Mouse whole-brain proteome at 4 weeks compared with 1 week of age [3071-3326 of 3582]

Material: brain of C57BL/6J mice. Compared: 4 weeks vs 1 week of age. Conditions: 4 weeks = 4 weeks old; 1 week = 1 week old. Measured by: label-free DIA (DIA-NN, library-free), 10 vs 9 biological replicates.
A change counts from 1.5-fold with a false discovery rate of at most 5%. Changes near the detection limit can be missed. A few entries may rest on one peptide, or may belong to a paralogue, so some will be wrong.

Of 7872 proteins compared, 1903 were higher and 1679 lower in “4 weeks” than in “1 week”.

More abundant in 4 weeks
Symbol	Accession	Protein	Fold change	Consistent replicates
Cacna1e	Q61290	Voltage-dependent R-type calcium channel subunit alpha-1E	1.7-fold	10/10
Rptn	P97347	Repetin	1.7-fold	8/8
Nsmf	Q99NF2	NMDA receptor synaptonuclear signaling and neuronal migration factor	1.7-fold	10/10
Nlgn2	Q69ZK9	Neuroligin-2	1.7-fold	10/10
Sirt3	Q8R104	NAD-dependent protein deacetylase sirtuin-3	1.7-fold	10/10
Acp6	Q8BP40	Lysophosphatidic acid phosphatase type 6	1.7-fold	10/10
Olfm1	O88998	Noelin	1.7-fold	10/10
Drosha	Q5HZJ0	Ribonuclease 3	1.7-fold	4/4
Gria2	P23819	Glutamate receptor 2	1.7-fold	10/10
Plekhh2	Q8C115	Pleckstrin homology domain-containing family H member 2	1.7-fold	5/5
Camk1g	Q91VB2	Calcium/calmodulin-dependent protein kinase type 1G	1.7-fold	10/10
Lsamp	Q8BLK3	Limbic system-associated membrane protein	1.7-fold	10/10
Mpi	Q924M7	Mannose-6-phosphate isomerase	1.7-fold	10/10
Kcnt1	Q6ZPR4	Potassium channel subfamily T member 1	1.7-fold	10/10
Actn4	P57780	Alpha-actinin-4	1.7-fold	10/10
Palmd	Q9JHU2	Palmdelphin	1.7-fold	10/10
Ap1b1	O35643	AP-1 complex subunit beta-1	1.7-fold	10/10
Echs1	Q8BH95	Enoyl-CoA hydratase, mitochondrial	1.7-fold	10/10
Lmna	P48678	Prelamin-A/C	1.7-fold	10/10
Aatk	Q80YE4	Serine/threonine-protein kinase LMTK1	1.7-fold	10/10
Atg13	Q91YI1	Autophagy-related protein 13	1.7-fold	4/4
Chp1	P61022	Calcineurin B homologous protein 1	1.7-fold	10/10
Lgalsl	Q8VED9	Galectin-related protein	1.7-fold	10/10
Slc30a9	Q5IRJ6	Proton-coupled zinc antiporter SLC30A9, mitochondrial	1.7-fold	10/10
Mavs	Q8VCF0	Mitochondrial antiviral-signaling protein	1.7-fold	10/10
Dnajb4	Q9D832	DnaJ homolog subfamily B member 4	1.7-fold	10/10
Rbbp9	O88851	Serine hydrolase RBBP9	1.7-fold	10/10
Maip1	Q8BHE8	m-AAA protease-interacting protein 1, mitochondrial	1.7-fold	10/10
Cdca3	Q99M54	Cell division cycle-associated protein 3	1.7-fold	10/10
Mgst3	Q9CPU4	Glutathione S-transferase 3, mitochondrial	1.7-fold	8/10
Fundc2	Q9D6K8	FUN14 domain-containing protein 2	1.7-fold	10/10
Ube2f	Q9CY34	NEDD8-conjugating enzyme UBE2F	1.7-fold	10/10
Osbpl1a	Q91XL9	Oxysterol-binding protein-related protein 1	1.7-fold	10/10
Pcsk2	P21661	Neuroendocrine convertase 2	1.7-fold	10/10
Ppp1r7	Q3UM45	Protein phosphatase 1 regulatory subunit 7	1.7-fold	10/10
Cavin1	O54724	Caveolae-associated protein 1	1.7-fold	10/10
Tmx3	Q8BXZ1	Protein disulfide-isomerase TMX3	1.7-fold	10/10
Snx9	Q91VH2	Sorting nexin-9	1.7-fold	10/10
Cdkl5	Q3UTQ8	Cyclin-dependent kinase-like 5	1.7-fold	10/10
Naxd	Q9CZ42	ATP-dependent (S)-NAD(P)H-hydrate dehydratase	1.7-fold	10/10
Ap3s2	Q8BSZ2	AP-3 complex subunit sigma-2	1.7-fold	10/10
Pitpnm2	Q6ZPQ6	Membrane-associated phosphatidylinositol transfer protein 2	1.7-fold	10/10
Cmtm7	Q9ESD6	CKLF-like MARVEL transmembrane domain-containing protein 7	1.7-fold	7/8
Daglb	Q91WC9	Diacylglycerol lipase-beta	1.7-fold	10/10
Sorl1	O88307	Sortilin-related receptor	1.7-fold	10/10
Acss2	Q9QXG4	Acetyl-coenzyme A synthetase, cytoplasmic	1.7-fold	10/10
Dbt	P53395	Lipoamide acyltransferase component of branched-chain alpha-keto acid dehydrogenase complex, mitochondrial	1.7-fold	10/10
Kcnip4	Q6PHZ8	Kv channel-interacting protein 4	1.7-fold	9/10
Mtx1	P47802	Metaxin-1	1.7-fold	10/10
Med17	Q8VCD5	Mediator of RNA polymerase II transcription subunit 17	1.7-fold	9/9
Appl2	Q8K3G9	DCC-interacting protein 13-beta	1.7-fold	10/10
Micos10	Q7TNS2	MICOS complex subunit Mic10	1.7-fold	10/10
Mfsd6	Q8CBH5	Major facilitator superfamily domain-containing protein 6	1.7-fold	10/10
Mtcl1	Q3UHU5	Microtubule cross-linking factor 1	1.7-fold	10/10
Bpnt1	Q9Z0S1	3'(2'),5'-bisphosphate nucleotidase 1	1.7-fold	10/10
Dgkh	D3YXJ0	Diacylglycerol kinase eta	1.7-fold	10/10
Kcnh2	O35219	Voltage-gated inwardly rectifying potassium channel KCNH2	1.7-fold	7/7
Rhot2	Q8JZN7	Mitochondrial Rho GTPase 2	1.7-fold	10/10
Cacnb3	P54285	Voltage-dependent L-type calcium channel subunit beta-3	1.7-fold	10/10
Arl8b	Q9CQW2	ADP-ribosylation factor-like protein 8B	1.7-fold	10/10
Camk2b	P28652	Calcium/calmodulin-dependent protein kinase type II subunit beta	1.7-fold	10/10
Naxe	Q8K4Z3	NAD(P)H-hydrate epimerase	1.7-fold	10/10
Pdpr	Q7TSQ8	Pyruvate dehydrogenase phosphatase regulatory subunit, mitochondrial	1.7-fold	10/10
Grin2b	Q01097	Glutamate receptor ionotropic, NMDA 2B	1.7-fold	10/10
Nars2	Q8BGV0	Asparaginyl-tRNA synthetase	1.7-fold	10/10
Phkb	Q7TSH2	Phosphorylase b kinase regulatory subunit beta	1.7-fold	10/10
Gclm	O09172	Glutamate--cysteine ligase regulatory subunit	1.7-fold	10/10
Tsfm	Q9CZR8	Elongation factor Ts, mitochondrial	1.7-fold	10/10
Bcat2	O35855	Branched-chain-amino-acid aminotransferase, mitochondrial	1.7-fold	10/10
Pebp1	P70296	Phosphatidylethanolamine-binding protein 1	1.7-fold	10/10
Pld2	P97813	Phospholipase D2	1.7-fold	10/10
Gstp1	P19157	Glutathione S-transferase P 1	1.7-fold	10/10
Inpp5e	Q9JII1	Phosphatidylinositol polyphosphate 5-phosphatase type IV	1.7-fold	10/10
Rims1	Q99NE5	Regulating synaptic membrane exocytosis protein 1	1.7-fold	10/10
Abhd10	Q6PE15	Palmitoyl-protein thioesterase ABHD10, mitochondrial	1.7-fold	10/10
Uqcc1	Q9CWU6	Ubiquinol-cytochrome c reductase complex assembly factor 1	1.7-fold	10/10
Tomm5	B1AXP6	Mitochondrial import receptor subunit TOM5 homolog	1.7-fold	10/10
Strn	O55106	Striatin	1.7-fold	10/10
Scly	Q9JLI6	Selenocysteine lyase	1.7-fold	10/10
Mtif2	Q91YJ5	Translation initiation factor IF-2, mitochondrial	1.7-fold	10/10
Ensa	P60840	Alpha-endosulfine	1.7-fold	10/10
Nherf2	Q9JHL1	Na(+)/H(+) exchange regulatory cofactor NHE-RF2	1.7-fold	10/10
Gmppa	Q922H4	Mannose-1-phosphate guanylyltransferase regulatory subunit alpha	1.7-fold	10/10
Tom1	O88746	Target of Myb1 membrane trafficking protein	1.7-fold	10/10
Esrra	O08580	Steroid hormone receptor ERR1	1.7-fold	10/10
Coq10a	E9Q3H6	Coenzyme Q10A	1.7-fold	10/10
Mtm1	Q9Z2C5	Myotubularin	1.7-fold	9/9
Fbxo7	Q3U7U3	F-box only protein 7	1.7-fold	10/10
Ctsb	P10605	Cathepsin B	1.7-fold	10/10
Timmdc1	Q8BUY5	Complex I assembly factor TIMMDC1, mitochondrial	1.7-fold	10/10
Rap2c	Q8BU31	Ras-related protein Rap-2c	1.7-fold	10/10
Ero1a	Q8R180	ERO1-like protein alpha	1.7-fold	10/10
Adcy2	Q80TL1	Adenylate cyclase type 2	1.7-fold	10/10
Rims2	Q9EQZ7	Regulating synaptic membrane exocytosis protein 2	1.7-fold	10/10
Capn1	O35350	Calpain-1 catalytic subunit	1.7-fold	10/10
Trpv2	Q9WTR1	Transient receptor potential cation channel subfamily V member 2	1.7-fold	10/10
Abca2	P41234	ATP-binding cassette sub-family A member 2	1.7-fold	10/10
Abi1	Q8CBW3	Abl interactor 1	1.7-fold	10/10
Lypla1	P97823	Acyl-protein thioesterase 1	1.7-fold	10/10
Muc2	Q80Z19	Mucin-2	1.7-fold	10/10
Ilvbl	Q8BU33	2-hydroxyacyl-CoA lyase 2	1.7-fold	10/10
Bcat1	P24288	Branched-chain-amino-acid aminotransferase, cytosolic	1.6-fold	10/10
Mto1	Q923Z3	5-taurinomethyluridine-[tRNA] synthase subunit MTO1, mitochondrial	1.6-fold	10/10
Uqcr11	Q9CPX8	Cytochrome b-c1 complex subunit 10	1.6-fold	9/10
Dpp9	Q8BVG4	Dipeptidyl peptidase 9	1.6-fold	10/10
Gnpda1	O88958	Glucosamine-6-phosphate deaminase 1	1.6-fold	10/10
Nek7	Q9ES74	Serine/threonine-protein kinase Nek7	1.6-fold	10/10
Ufsp1	Q9CZP0	Ufm1-specific protease 1	1.6-fold	3/3
Dnaja3	Q99M87	DnaJ homolog subfamily A member 3, mitochondrial	1.6-fold	10/10
Dmd	P11531	Dystrophin	1.6-fold	10/10
Inpp1	P49442	Inositol polyphosphate 1-phosphatase	1.6-fold	10/10
Aldh3a2	P47740	Aldehyde dehydrogenase family 3 member A2	1.6-fold	10/10
Ap2b1	Q9DBG3	AP-2 complex subunit beta	1.6-fold	10/10
Nexn	Q7TPW1	Nexilin	1.6-fold	8/9
Eml1	Q05BC3	Echinoderm microtubule-associated protein-like 1	1.6-fold	10/10
Slc23a2	Q9EPR4	Solute carrier family 23 member 2	1.6-fold	10/10
Glrx5	Q80Y14	Glutaredoxin-related protein 5, mitochondrial	1.6-fold	10/10
Prxl2b	Q9DB60	Prostamide/prostaglandin F synthase	1.6-fold	10/10
Syt3	O35681	Synaptotagmin-3	1.6-fold	10/10
Dars2	Q8BIP0	Aspartate--tRNA ligase, mitochondrial	1.6-fold	10/10
Cers2	Q924Z4	Ceramide synthase 2	1.6-fold	9/10
Ano8	Q6PB70	Anoctamin-8	1.6-fold	10/10
Rmdn1	Q9DCV4	Regulator of microtubule dynamics protein 1	1.6-fold	10/10
Mettl26	Q9DCS2	Methyltransferase-like 26	1.6-fold	10/10
Ctbp1	O88712	C-terminal-binding protein 1	1.6-fold	10/10
Atcay	Q8BHE3	Caytaxin	1.6-fold	10/10
Hax1	O35387	HCLS1-associated protein X-1	1.6-fold	10/10
Coro1b	Q9WUM3	Coronin-1B	1.6-fold	10/10

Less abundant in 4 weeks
Gene name	Accession	Name	Fold change	Consistent replicates
Hars1	Q61035	Histidine--tRNA ligase, cytoplasmic	1.5-fold	10/10
Sec61a2	Q9JLR1	Protein transport protein Sec61 subunit alpha isoform 2	1.5-fold	10/10
Snd1	Q78PY7	Staphylococcal nuclease domain-containing protein 1	1.5-fold	10/10
Fbxo22	Q78JE5	F-box only protein 22	1.5-fold	10/10
Lage3	Q9CR70	EKC/KEOPS complex subunit Lage3	1.5-fold	7/7
Cyth3	O08967	Cytohesin-3	1.5-fold	9/10
Ccnh	Q61458	Cyclin-H	1.5-fold	9/9
Nxt1	Q9QZV9	NTF2-related export protein 1	1.5-fold	10/10
Acin1	Q9JIX8	Apoptotic chromatin condensation inducer in the nucleus	1.5-fold	10/10
Smarcd2	Q99JR8	SWI/SNF-related matrix-associated actin-dependent regulator of chromatin subfamily D member 2	1.5-fold	9/10
Flna	Q8BTM8	Filamin-A	1.5-fold	10/10
Sf3b3	Q921M3	Splicing factor 3B subunit 3	1.5-fold	10/10
Rps27a	P62983	Ubiquitin-ribosomal protein eS31 fusion protein	1.5-fold	10/10
Rnf114	Q9ET26	E3 ubiquitin-protein ligase RNF114	1.5-fold	10/10
Wdr36	Q3TAQ9	WD repeat domain 36	1.5-fold	6/7
Tmem132a	Q922P8	Transmembrane protein 132A	1.5-fold	10/10
Sgpl1	Q8R0X7	Sphingosine-1-phosphate lyase 1	1.5-fold	10/10
Ints5	Q8CHT3	Integrator complex subunit 5	1.5-fold	10/10
Hnrnpu	Q8VEK3	Heterogeneous nuclear ribonucleoprotein U	1.5-fold	10/10
Csnk1a1	Q8BK63	Casein kinase I isoform alpha	1.5-fold	10/10
Cactin	Q9CS00	Splicing factor Cactin	1.5-fold	4/4
Irf2bpl	Q8K3X4	Probable E3 ubiquitin-protein ligase IRF2BPL	1.5-fold	10/10
Tmem132e	Q6IEE6	Transmembrane protein 132E	1.5-fold	10/10
Crnkl1	P63154	Crooked neck-like protein 1	1.5-fold	10/10
Nfix	P70257	Nuclear factor 1 X-type	1.5-fold	9/10
Plppr5	Q8BJ52	Phospholipid phosphatase-related protein type 5	1.5-fold	9/9
Rrs1	Q9CYH6	Ribosome biogenesis regulatory protein homolog	1.5-fold	10/10
Maged1	Q9QYH6	Melanoma-associated antigen D1	1.5-fold	10/10
Matr3	Q8K310	Matrin-3	1.5-fold	10/10
Ipo5	Q8BKC5	Importin-5	1.5-fold	10/10
Tmem167a	Q9CR64	Protein kish-A	1.5-fold	10/10
Usp47	Q8BY87	Ubiquitin carboxyl-terminal hydrolase 47	1.5-fold	10/10
Ppip5k2	Q6ZQB6	Inositol hexakisphosphate and diphosphoinositol-pentakisphosphate kinase 2	1.5-fold	7/9
Txndc12	Q9CQU0	Thioredoxin domain-containing protein 12	1.5-fold	10/10
Sf3b2	Q3UJB0	Splicing factor 3B subunit 2	1.5-fold	10/10
Cbx1	P83917	Chromobox protein homolog 1	1.5-fold	10/10
Smyd5	Q3TYX3	Protein-lysine N-trimethyltransferase SMYD5	1.5-fold	10/10
Pigu	Q8K358	GPI-anchor transamidase component PIGU	1.5-fold	10/10
Arl3	Q9WUL7	ADP-ribosylation factor-like protein 3	1.5-fold	10/10
Zc3h14	Q8BJ05	Zinc finger CCCH domain-containing protein 14	1.5-fold	10/10
Ddx3x	Q62167	ATP-dependent RNA helicase DDX3X	1.5-fold	10/10
Klc1	O88447	Kinesin light chain 1	1.5-fold	10/10
Ddx17	Q501J6	Probable ATP-dependent RNA helicase DDX17	1.5-fold	10/10
Snrpa1	P57784	U2 small nuclear ribonucleoprotein A'	1.5-fold	10/10
Kit	P05532	Mast/stem cell growth factor receptor Kit	1.5-fold	10/10
Prpf6	Q91YR7	Pre-mRNA-processing factor 6	1.5-fold	10/10
Paip1	Q8VE62	Polyadenylate-binding protein-interacting protein 1	1.5-fold	10/10
Tssc4	Q9JHE7	U5 small nuclear ribonucleoprotein TSSC4	1.5-fold	10/10
Psmd13	Q9WVJ2	26S proteasome non-ATPase regulatory subunit 13	1.5-fold	10/10
Thoc3	Q8VE80	THO complex subunit 3	1.5-fold	9/10
Srsf3	P84104	Serine/arginine-rich splicing factor 3	1.5-fold	10/10
Asb6	Q91ZU1	Ankyrin repeat and SOCS box protein 6	1.5-fold	5/5
Ube2a	Q9Z255	Ubiquitin-conjugating enzyme E2 A	1.5-fold	3/3
Gramd4	Q8CB44	GRAM domain-containing protein 4	1.5-fold	10/10
Ptms	Q9D0J8	Parathymosin	1.5-fold	9/10
Nudt10/Nudt11	P0C027	Diphosphoinositol polyphosphate phosphohydrolase 3-alpha	1.5-fold	10/10
Raly	Q64012	RNA-binding protein Raly	1.5-fold	10/10
Actbl2	Q8BFZ3	Beta-actin-like protein 2	1.5-fold	9/10
P4hb	P09103	Protein disulfide-isomerase	1.5-fold	10/10
Mapk8ip1	Q9WVI9	C-Jun-amino-terminal kinase-interacting protein 1	1.5-fold	10/10
Gatad2b	Q8VHR5	Transcriptional repressor p66-beta	1.5-fold	10/10
Hook1	Q8BIL5	Protein Hook homolog 1	1.5-fold	10/10
Snrnp70	Q62376	U1 small nuclear ribonucleoprotein 70 kDa	1.5-fold	10/10
Tra2a	Q6PFR5	Transformer-2 protein homolog alpha	1.5-fold	10/10
Snrpa	Q62189	U1 small nuclear ribonucleoprotein A	1.5-fold	10/10
Myl6b	Q8CI43	Myosin light chain 6B	1.5-fold	10/10
Rbm22	Q8BHS3	Pre-mRNA-splicing factor RBM22	1.5-fold	10/10
Wdr4	Q9EP82	tRNA (guanine-N(7)-)-methyltransferase non-catalytic subunit WDR4	1.5-fold	9/9
Acbd3	Q8BMP6	Golgi resident protein GCP60	1.5-fold	10/10
Cops7b	Q8BV13	COP9 signalosome complex subunit 7b	1.5-fold	10/10
Cdc73	Q8JZM7	Parafibromin	1.5-fold	9/10
Snap29	Q9ERB0	Synaptosomal-associated protein 29	1.5-fold	10/10
Prrc1	Q3UPH1	Protein PRRC1	1.5-fold	10/10
Klhl42	Q8BFQ9	Kelch-like protein 42	1.5-fold	7/7
Anxa2	P07356	Annexin A2	1.5-fold	8/10
Dcun1d5	Q9CXV9	DCN1-like protein 5	1.5-fold	10/10
Tspan3	Q9QY33	Tetraspanin-3	1.5-fold	10/10
Rpl22l1	Q9D7S7	Ribosomal protein eL22-like 1	1.5-fold	10/10
Nudt21	Q9CQF3	Cleavage and polyadenylation specificity factor subunit 5	1.5-fold	10/10
Bcl7c	O08664	B-cell CLL/lymphoma 7 protein family member C	1.5-fold	7/9
Srsf7	Q8BL97	Serine/arginine-rich splicing factor 7	1.5-fold	10/10
Sf3a3	Q9D554	Splicing factor 3A subunit 3	1.5-fold	10/10
Mtrex	Q9CZU3	Exosome RNA helicase MTR4	1.5-fold	10/10
Trim10	Q9WUH5	Tripartite motif-containing protein 10	1.5-fold	4/5
Mepce	Q8K3A9	7SK snRNA methylphosphate capping enzyme	1.5-fold	10/10
Hnrnpul1	Q8VDM6	Heterogeneous nuclear ribonucleoprotein U-like protein 1	1.5-fold	10/10
Pes1	Q9EQ61	Pescadillo homolog	1.5-fold	8/9
Rabl2	E9Q9D5	Rab-like protein 2A	1.5-fold	4/4
Tenm1	Q9WTS4	Teneurin-1	1.5-fold	10/10
Fam8a1	Q3URQ4	Family with sequence similarity 8, member A1	1.5-fold	10/10
Mospd2	Q9CWP6	Motile sperm domain-containing protein 2	1.5-fold	10/10
Phf5a	P83870	PHD finger-like domain-containing protein 5A	1.5-fold	10/10
Rpp38	Q80UU2	Ribonuclease P protein subunit p38	1.5-fold	2/2
Eif4enif1	Q9EST3	Eukaryotic translation initiation factor 4E transporter	1.5-fold	9/10
Atxn2l	Q7TQH0	Ataxin-2-like protein	1.5-fold	10/10
Rgs3	Q9DC04	Regulator of G-protein signaling 3	1.5-fold	10/10
Snrpd1	P62315	Small nuclear ribonucleoprotein Sm D1	1.5-fold	10/10
Prkaa2	Q8BRK8	5'-AMP-activated protein kinase catalytic subunit alpha-2	1.5-fold	10/10
Cnot11	Q9CWN7	CCR4-NOT transcription complex subunit 11	1.5-fold	8/9
Ints14	Q8R3P6	Integrator complex subunit 14	1.5-fold	8/10
Arhgap33	Q80YF9	Rho GTPase-activating protein 33	1.5-fold	10/10
Cpsf3	Q9QXK7	Cleavage and polyadenylation specificity factor subunit 3	1.5-fold	10/10
Tmbim6	Q9D2C7	Bax inhibitor 1	1.5-fold	9/10
Eogt	Q8BYW9	EGF domain-specific O-linked N-acetylglucosamine transferase	1.5-fold	10/10
Ip6k1	Q6PD10	Inositol hexakisphosphate kinase 1	1.5-fold	10/10
Hsdl1	Q8BTX9	Inactive hydroxysteroid dehydrogenase-like protein 1	1.5-fold	10/10
Pabpc1	P29341	Polyadenylate-binding protein 1	1.5-fold	10/10
Ube2k	P61087	Ubiquitin-conjugating enzyme E2 K	1.5-fold	10/10
Smu1	Q3UKJ7	WD40 repeat-containing protein SMU1	1.5-fold	10/10
Clip2	Q9Z0H8	CAP-Gly domain-containing linker protein 2	1.5-fold	10/10
Ranbp1	P34022	Ran-specific GTPase-activating protein	1.5-fold	10/10
Plxnb2	B2RXS4	Plexin-B2	1.5-fold	10/10
Arih2	Q9Z1K6	E3 ubiquitin-protein ligase ARIH2	1.5-fold	10/10
Ddx42	Q810A7	ATP-dependent RNA helicase DDX42	1.5-fold	10/10
Psmd3	P14685	26S proteasome non-ATPase regulatory subunit 3	1.5-fold	10/10
Cdk9	Q99J95	Cyclin-dependent kinase 9	1.5-fold	10/10
rp9	P97762	Retinitis pigmentosa 9 protein homolog	1.5-fold	6/7
Fam241b	Q9D882	Protein FAM241B	1.5-fold	10/10
Tab1	Q8CF89	TGF-beta-activated kinase 1 and MAP3K7-binding protein 1	1.5-fold	10/10
Gspt1	Q8R050	Eukaryotic peptide chain release factor GTP-binding subunit ERF3A	1.5-fold	10/10
Scarb2	O35114	Lysosome membrane protein 2	1.5-fold	10/10
Ccar1	Q8CH18	Cell division cycle and apoptosis regulator protein 1	1.5-fold	10/10
Ecpas	Q6PDI5	Proteasome adapter and scaffold protein ECM29	1.5-fold	10/10
Eftud2	O08810	116 kDa U5 small nuclear ribonucleoprotein component	1.5-fold	10/10
Lmnb1	P14733	Lamin-B1	1.5-fold	10/10
Ctu1	Q99J10	Cytoplasmic tRNA 2-thiolation protein 1	1.5-fold	10/10
Ostc	Q78XF5	Oligosaccharyltransferase complex subunit OSTC	1.5-fold	10/10
Tsnax	Q9QZE7	Translin-associated protein X	1.5-fold	10/10